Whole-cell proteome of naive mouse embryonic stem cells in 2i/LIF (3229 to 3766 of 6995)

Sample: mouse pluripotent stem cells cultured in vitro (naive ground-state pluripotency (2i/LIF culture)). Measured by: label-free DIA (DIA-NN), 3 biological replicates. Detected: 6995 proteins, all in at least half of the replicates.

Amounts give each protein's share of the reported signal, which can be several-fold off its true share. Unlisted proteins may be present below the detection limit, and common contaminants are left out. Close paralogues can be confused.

rank,symbol,abundance (ppm),detected_in
3229,Q9D937,25,3/3
3230,Chd8,25,3/3
3231,Zmym1,25,3/3
3232,Pkn2,25,3/3
3233,Tfe3,25,3/3
3234,Erc1,25,3/3
3235,Wdr48,25,3/3
3236,Ccz1,25,3/3
3237,Pycr3,25,3/3
3238,Ubxn4,25,3/3
3239,Polr3e,25,3/3
3240,Ubp1,25,3/3
3241,Usp47,25,3/3
3242,Ncoa5,25,3/3
3243,Plcg1,25,3/3
3244,Poglut1,25,3/3
3245,4931406C07Rik,25,3/3
3246,Sfr1,25,3/3
3247,Sypl1,25,3/3
3248,Fbxl19,25,3/3
3249,Morc1,25,3/3
3250,Wiz,25,3/3
3251,Commd9,25,3/3
3252,Lhpp,25,3/3
3253,Rrn3,25,3/3
3254,Rras2,25,3/3
3255,Elp4,25,3/3
3256,Rbm33,25,3/3
3257,Spout1,25,3/3
3258,Ivd,25,3/3
3259,Mrps11,25,3/3
3260,Plcg2,25,3/3
3261,Hagh,25,3/3
3262,Vta1,25,3/3
3263,Gspt2,25,3/3
3264,Dock1,25,3/3
3265,Dhcr7,25,3/3
3266,Yeats4,25,3/3
3267,Ice1,25,3/3
3268,Safb2,25,3/3
3269,Atad2b,25,3/3
3270,Ino80,25,3/3
3271,Tex30,25,3/3
3272,Q5EBG8,25,3/3
3273,Dnase2,25,3/3
3274,Zc2hc1a,25,3/3
3275,Mrps18c,25,3/3
3276,Sptlc2,25,3/3
3277,Znf143,25,3/3
3278,Tango6,25,3/3
3279,Gpalpp1,25,3/3
3280,Pard3,25,3/3
3281,Pcyt2,25,3/3
3282,Hdhd2,25,3/3
3283,Nkrf,25,3/3
3284,Rngtt,25,3/3
3285,Map4k3,25,3/3
3286,Cst3,25,3/3
3287,Flot2,25,3/3
3288,Srp19,25,3/3
3289,Ube4a,25,3/3
3290,Zfp850,25,3/3
3291,Zfp988,25,3/3
3292,Bclaf3,25,3/3
3293,Tmx2,25,3/3
3294,Casp6,25,3/3
3295,Atp6ap2,25,3/3
3296,Ckmt1,25,3/3
3297,Ptcd2,25,3/3
3298,Fam117b,24,3/3
3299,Cep131,24,3/3
3300,Ints14,24,3/3
3301,Ddx31,24,3/3
3302,Arl15,24,3/3
3303,Tnpo3,24,3/3
3304,Myo1e,24,3/3
3305,Mdp1,24,3/3
3306,Sdf4,24,3/3
3307,Ndufaf1,24,3/3
3308,Cox6a1,24,3/3
3309,Acadsb,24,3/3
3310,Gla,24,3/3
3311,Slc27a1,24,3/3
3312,Trappc3,24,3/3
3313,Sap130,24,3/3
3314,Rfx1,24,3/3
3315,Tatdn1,24,3/3
3316,Tmem209,24,3/3
3317,Usp4,24,3/3
3318,Dnajc10,24,3/3
3319,Plekhf1,24,3/3
3320,Stt3b,24,3/3
3321,Mrpl49,24,3/3
3322,Chd7,24,3/3
3323,Dctn6,24,3/3
3324,Gstz1,24,3/3
3325,P3h1,24,3/3
3326,Rbm15,24,3/3
3327,Med18,24,3/3
3328,Kiaa0753,24,2/3
3329,Akr1e2,24,3/3
3330,Cln5,24,3/3
3331,Haus5,24,3/3
3332,Gtf2h2,24,3/3
3333,Strip1,24,3/3
3334,Unc45a,24,3/3
3335,Urm1,24,3/3
3336,Tead1,24,3/3
3337,Chaf1b,24,3/3
3338,Dcun1d1,24,3/3
3339,Ctbp1,24,3/3
3340,Tbx3,24,3/3
3341,Thada,24,3/3
3342,Trmt61a,24,3/3
3343,Fahd1,24,3/3
3344,Polr3c,24,3/3
3345,Lnpk,24,3/3
3346,Nt5dc3,24,3/3
3347,Akap8l,24,3/3
3348,Scaf4,24,3/3
3349,Mmgt1,24,3/3
3350,Dnttip1,24,3/3
3351,Gtf2a1,24,3/3
3352,Ubqln2,24,3/3
3353,Kif20b,24,3/3
3354,Arhgef18,24,3/3
3355,Pmf1,24,3/3
3356,Rnf213,24,3/3
3357,Gemin2,24,3/3
3358,Mtpap,24,3/3
3359,Aven,24,3/3
3360,Tprkb,24,3/3
3361,Ect2,24,3/3
3362,Rangrf,24,3/3
3363,Cenpq,24,3/3
3364,Rprd1a,24,3/3
3365,Ipo8,24,3/3
3366,Ift22,24,3/3
3367,Septin10,24,3/3
3368,Imp3,24,3/3
3369,Proser1,24,3/3
3370,Atg16l1,24,3/3
3371,Kdm2b,24,3/3
3372,Rbm4b,24,3/3
3373,Ppp4r3b,24,3/3
3374,Terf1,24,3/3
3375,Ncor2,23,3/3
3376,Coq9,23,3/3
3377,Eci2,23,3/3
3378,Ndrg1,23,3/3
3379,Tsen34,23,3/3
3380,Fkbp15,23,3/3
3381,Dlgap4,23,3/3
3382,Cenpt,23,3/3
3383,Naa16,23,3/3
3384,Pnisr,23,3/3
3385,Cast,23,3/3
3386,Nkap,23,3/3
3387,Setd3,23,3/3
3388,Fads2,23,3/3
3389,Lrch1,23,3/3
3390,Mtss1,23,3/3
3391,Vps18,23,3/3
3392,Dnaaf10,23,3/3
3393,Med27,23,3/3
3394,Ncstn,23,3/3
3395,Mapk8,23,3/3
3396,Palm3,23,3/3
3397,Vps72,23,3/3
3398,Hpcal1,23,3/3
3399,Gpaa1,23,3/3
3400,Rigi,23,3/3
3401,Utp23,23,3/3
3402,Selenoh,23,3/3
3403,Pcnt,23,3/3
3404,Xpnpep3,23,3/3
3405,Crlf3,23,3/3
3406,Mrpl38,23,3/3
3407,Bod1l,23,3/3
3408,Snx18,23,3/3
3409,Gpatch4,23,3/3
3410,Thg1l,23,3/3
3411,Sgf29,23,3/3
3412,Akt2,23,3/3
3413,Ndufaf6,23,3/3
3414,Abcc4,23,3/3
3415,Gnpat,23,3/3
3416,Ptpn1,23,3/3
3417,Cep290,23,3/3
3418,Ngrn,23,3/3
3419,Ascc3,23,3/3
3420,Lgmn,23,3/3
3421,C2cd5,23,3/3
3422,Fam193b,23,3/3
3423,Timm29,23,3/3
3424,Comtd1,23,3/3
3425,Dennd10,23,3/3
3426,Eif2ak2,23,3/3
3427,Map4k5,23,3/3
3428,Dnajc6,23,3/3
3429,Trmt6,23,3/3
3430,Plbd2,23,3/3
3431,Picalm,23,3/3
3432,Slc44a1,23,3/3
3433,Dtd1,23,3/3
3434,Gm2a,23,3/3
3435,Cks1b,23,3/3
3436,Dhdh,23,3/3
3437,Mrpl52,23,3/3
3438,Gm10324,23,3/3
3439,Rab3gap2,23,3/3
3440,Ccnt1,23,3/3
3441,Mrpl20,23,3/3
3442,Dnajc3,23,3/3
3443,Slc6a6,23,3/3
3444,Eea1,23,3/3
3445,Arhgap5,23,3/3
3446,Vps33b,23,3/3
3447,Ei24,23,3/3
3448,Cxxc1,23,3/3
3449,Med4,23,3/3
3450,Nadk,23,3/3
3451,Lonp2,23,3/3
3452,Cadm1,23,3/3
3453,Rnf25,22,3/3
3454,Pnkd,22,3/3
3455,Pik3c3,22,3/3
3456,Tanc1,22,3/3
3457,Mpdu1,22,3/3
3458,Pdcd4,22,3/3
3459,Bles03,22,3/3
3460,Tle4,22,3/3
3461,Zdbf2,22,3/3
3462,Wdr26,22,3/3
3463,Grb7,22,3/3
3464,Babam1,22,3/3
3465,Fam3c,22,3/3
3466,Cdca3,22,3/3
3467,Fnbp1,22,3/3
3468,Ephb2,22,3/3
3469,Acadvl,22,3/3
3470,Actr8,22,3/3
3471,Tmx1,22,3/3
3472,Mrpl28,22,3/3
3473,Med15,22,3/3
3474,Fn1,22,3/3
3475,Gm17067,22,3/3
3476,Ube2q2,22,3/3
3477,Isca2,22,3/3
3478,Iah1,22,3/3
3479,Atf7ip,22,3/3
3480,Ssr3,22,3/3
3481,Polr3a,22,3/3
3482,Nsdhl,22,3/3
3483,Lgalsl,22,3/3
3484,Bud13,22,3/3
3485,Dipk1b,22,3/3
3486,Srcap,22,3/3
3487,Ncapg2,22,3/3
3488,Snx27,22,3/3
3489,Cmc1,22,3/3
3490,Prkar2a,22,3/3
3491,Ube2o,22,3/3
3492,Ankrd28,22,3/3
3493,Nelfcd,22,3/3
3494,Pld3,22,3/3
3495,Ghitm,22,3/3
3496,Ank3,22,3/3
3497,Cep43,22,3/3
3498,Stxbp3,22,3/3
3499,Nsmce1,22,3/3
3500,Mex3a,22,3/3
3501,Mettl1,22,3/3
3502,Nxt1,22,3/3
3503,Eif4g3,22,3/3
3504,Nbn,22,3/3
3505,Mgmt,22,3/3
3506,Ajuba,22,3/3
3507,Triml2,22,3/3
3508,Pom121,22,3/3
3509,Flii,22,3/3
3510,Pccb,22,3/3
3511,Acbd3,22,3/3
3512,Mcfd2,22,3/3
3513,Cpt1a,22,3/3
3514,Ring1,22,3/3
3515,Cenph,22,3/3
3516,Slc27a2,22,3/3
3517,Bub1b,22,3/3
3518,Ppp3r1,22,3/3
3519,Mrps21,22,3/3
3520,Msantd3,22,3/3
3521,Plekhg5,22,3/3
3522,Elp5,22,3/3
3523,Rfx3,22,3/3
3524,Pacs1,22,3/3
3525,Mrpl30,22,3/3
3526,Med9,22,3/3
3527,Vps11,22,3/3
3528,Psme3ip1,22,3/3
3529,Niban2,22,3/3
3530,Mcm10,22,3/3
3531,Atg5,22,3/3
3532,Syk,22,3/3
3533,Ndufv3,22,3/3
3534,Folr1,21,3/3
3535,Cdc42bpb,21,3/3
3536,Rufy3,21,3/3
3537,Setx,21,3/3
3538,Tk1,21,3/3
3539,Rbp1,21,3/3
3540,Dr1,21,3/3
3541,Adat2,21,3/3
3542,Pacsin3,21,3/3
3543,Chmp7,21,3/3
3544,Nid2,21,3/3
3545,Rab5a,21,3/3
3546,Cdk6,21,3/3
3547,Pygb,21,3/3
3548,Akr7a2,21,3/3
3549,Susd2,21,3/3
3550,Zfp980,21,3/3
3551,Vti1b,21,3/3
3552,Actr6,21,3/3
3553,Msi1,21,3/3
3554,Arid5b,21,3/3
3555,Hectd1,21,3/3
3556,Rhot2,21,3/3
3557,Pawr,21,3/3
3558,Syne1,21,3/3
3559,Gm6871,21,3/3
3560,Surf2,21,3/3
3561,Q3TQI7,21,3/3
3562,Fbxo5,21,3/3
3563,Mink1,21,3/3
3564,Atp6ap1,21,3/3
3565,Csnk1e,21,3/3
3566,Hook1,21,3/3
3567,Ipo11,21,3/3
3568,Aebp2,21,3/3
3569,Sqstm1,21,3/3
3570,Mtmr7,21,3/3
3571,Mrps18b,21,3/3
3572,Rab9b,21,3/3
3573,Trappc4,21,3/3
3574,Arvcf,21,3/3
3575,Pde6d,21,3/3
3576,Phip,21,3/3
3577,Fnbp4,21,3/3
3578,Maskbp3,21,3/3
3579,Fdx2,21,3/3
3580,Spire1,21,3/3
3581,Senp1,21,3/3
3582,Med1,21,3/3
3583,Eral1,21,3/3
3584,Sgo2a,21,3/3
3585,FAM120A,21,3/3
3586,Bnip1,21,3/3
3587,Acss2,21,3/3
3588,Mrpl2,21,3/3
3589,Epb41l1,21,3/3
3590,Mrps26,21,3/3
3591,Ndufa9,21,3/3
3592,Dhps,21,3/3
3593,Klc2,21,3/3
3594,Src,21,3/3
3595,Echdc2,21,3/3
3596,As3mt,21,3/3
3597,Timm8b,21,3/3
3598,Cand2,21,3/3
3599,Nckap1,21,3/3
3600,Rnf40,21,3/3
3601,Gpatch11,21,3/3
3602,Ccdc61,21,3/3
3603,Hpdl,21,3/3
3604,Cwf19l2,21,3/3
3605,Trmt1l,21,3/3
3606,Plxnb2,21,3/3
3607,Galnt2,21,3/3
3608,Rcor1,21,3/3
3609,Nufip1,21,3/3
3610,Lancl2,21,3/3
3611,Sri,21,3/3
3612,Q3U6N9,21,3/3
3613,Camk2g,21,3/3
3614,Npepl1,21,3/3
3615,Ube2f,21,3/3
3616,Bag5,21,3/3
3617,Nom1,21,3/3
3618,Ddx28,21,3/3
3619,Sec24a,21,3/3
3620,Def6,20,3/3
3621,Golgb1,20,3/3
3622,Riox2,20,3/3
3623,Surf1,20,3/3
3624,Kif16b,20,3/3
3625,Lias,20,3/3
3626,Ndrg3,20,3/3
3627,Vipas39,20,3/3
3628,Atg3,20,3/3
3629,Tlk2,20,3/3
3630,Mis18bp1,20,3/3
3631,Ythdc2,20,3/3
3632,Klhdc4,20,3/3
3633,Mettl14,20,3/3
3634,Cab39l,20,3/3
3635,Igsf3,20,3/3
3636,Ube2s,20,3/3
3637,Nucks1,20,3/3
3638,Smtn,20,3/3
3639,Blvra,20,3/3
3640,Ptpn11,20,3/3
3641,Acacb,20,3/3
3642,Rnf214,20,3/3
3643,Dennd4c,20,3/3
3644,Capg,20,3/3
3645,Dda1,20,3/3
3646,Npc1,20,3/3
3647,Ddx3y,20,3/3
3648,Trappc11,20,3/3
3649,Papss1,20,3/3
3650,Pfkm,20,3/3
3651,Pias4,20,3/3
3652,Dmd,20,3/3
3653,Pcbp4,20,3/3
3654,Rbm45,20,3/3
3655,C330007P06Rik,20,3/3
3656,Mecr,20,3/3
3657,Trappc13,20,3/3
3658,Maz,20,3/3
3659,Syn1,20,3/3
3660,Sec24d,20,3/3
3661,Nsmce2,20,3/3
3662,Mccc1,20,3/3
3663,Foxk2,20,3/3
3664,Ddhd2,20,3/3
3665,Rabepk,20,3/3
3666,Mapk9,20,3/3
3667,Ranbp9,20,3/3
3668,Tmem30a,20,3/3
3669,Aldh1b1,20,3/3
3670,Lrch2,20,3/3
3671,Ifrd2,20,3/3
3672,Arl8b,20,3/3
3673,Gnb1l,20,3/3
3674,Tle5,20,3/3
3675,Adar,20,3/3
3676,Mrpl23,20,3/3
3677,Cdkn2aipnl,20,3/3
3678,Mob4,20,3/3
3679,Phf10,20,3/3
3680,Dhx8,20,3/3
3681,Hic2,20,3/3
3682,Ncln,20,3/3
3683,Csnk1d,20,3/3
3684,Brms1l,20,3/3
3685,Ciao1,20,3/3
3686,Nrde2,20,3/3
3687,Golga4,20,3/3
3688,Cul4a,20,3/3
3689,Arfip1,20,3/3
3690,Map7,20,3/3
3691,Kif20a,20,3/3
3692,Git1,20,3/3
3693,Fcho2,20,3/3
3694,Cdca2,20,3/3
3695,Hook2,20,3/3
3696,Exoc6b,20,3/3
3697,Psmc3ip,20,3/3
3698,Ggct,20,3/3
3699,Snap29,20,3/3
3700,Cbfa2t2,20,3/3
3701,Pkp4,20,3/3
3702,Pgam2,20,3/3
3703,Pcyt1b,20,3/3
3704,Jmjd1c,20,3/3
3705,Mcrip1,20,3/3
3706,Sp2,19,3/3
3707,Mrrf,19,3/3
3708,Epb41,19,3/3
3709,Trim27,19,3/3
3710,Cyth2,19,3/3
3711,IntS13,19,3/3
3712,Cnot4,19,3/3
3713,Srgap2,19,3/3
3714,Cetn3,19,3/3
3715,Acd,19,3/3
3716,Ep400,19,3/3
3717,Ddx11,19,3/3
3718,Wwp2,19,3/3
3719,Paip1,19,3/3
3720,Gpsm2,19,3/3
3721,Pxn,19,3/3
3722,Ppfia1,19,3/3
3723,Fastkd1,19,3/3
3724,Orc5,19,3/3
3725,Nif3l1,19,3/3
3726,Phf14,19,3/3
3727,Cog5,19,3/3
3728,Arxes1/Arxes2,19,3/3
3729,Fgd1,19,3/3
3730,Rnaset2a/Rnaset2b,19,3/3
3731,Trmt11,19,3/3
3732,Ap3s2,19,3/3
3733,Mier1,19,3/3
3734,Nova2,19,3/3
3735,Actmap,19,3/3
3736,Polr2h,19,3/3
3737,Epop,19,3/3
3738,Rfx7,19,3/3
3739,Ankrd11,19,3/3
3740,Ptcd1,19,3/3
3741,Dera,19,3/3
3742,Mrps2,19,3/3
3743,Fiz1,19,3/3
3744,Use1,19,3/3
3745,Lnpep,19,3/3
3746,Mrpl19,19,3/3
3747,Stk3,19,3/3
3748,Nde1,19,3/3
3749,Abcd3,19,3/3
3750,Atxn7l3b,19,3/3
3751,Tbl1x,19,3/3
3752,Scyl2,19,3/3
3753,Ankfy1,19,3/3
3754,Cep192,19,3/3
3755,Pomp,19,3/3
3756,Grpel2,19,3/3
3757,Rabgap1,19,3/3
3758,Polr3f,19,3/3
3759,Ap1s1,19,3/3
3760,Rtel1,19,3/3
3761,Nhsl3,19,3/3
3762,Gpx7,19,3/3
3763,Tent2,19,3/3
3764,Ecd,19,3/3
3765,Rras,19,3/3
3766,Tm7sf3,19,3/3